Drosophila melanogaster Cda4 Chitin deacetylase-like 4

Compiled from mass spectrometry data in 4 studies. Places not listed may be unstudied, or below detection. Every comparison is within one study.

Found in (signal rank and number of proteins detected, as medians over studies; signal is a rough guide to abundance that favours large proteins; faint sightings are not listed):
- prepupa | no. 1400 of 6900 (1 study)
- larva | no. 1500 of 5100 (2 studies, 1100 to 2000)
- head | no. 2200 of 5300 (1 study)

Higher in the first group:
- whole third instar Drosophila melanogaster larvae | heterozygous atg2 mutation vs mtDNA mutator alone | 2.3× (n=4)
- whole third instar Drosophila melanogaster larvae | heterozygous dilp1 mutation vs mtDNA mutator alone | 2.1× (n=4)
- whole third instar Drosophila melanogaster larvae | heterozygous tim14 mutation vs mtDNA mutator alone | 1.9× (n=4)

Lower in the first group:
- whole third instar Drosophila melanogaster larvae | POLγ exonuclease-deficient mtDNA mutator vs tamas wild-type control | 2.8× (n=4)
- Drosophila melanogaster prepupae | Lsp2 knockdown vs control | 1.5× (n=6)

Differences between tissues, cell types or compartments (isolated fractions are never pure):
- Drosophila melanogaster | jump muscle vs flight muscle | 1.4× higher (n=2)